## flot1a, Flotillin, Danio rerio [F1QEW4]

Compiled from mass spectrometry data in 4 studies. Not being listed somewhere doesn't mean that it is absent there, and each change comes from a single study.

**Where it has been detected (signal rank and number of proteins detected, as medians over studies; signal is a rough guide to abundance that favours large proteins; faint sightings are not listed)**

- embryo  no. 490 of 1500 (1 study)
- larval trunk  no. 1000 of 5700 (1 study)
- atrium  no. 2100 of 5300 (1 study)
- sperm  no. 2900 of 4700 (1 study)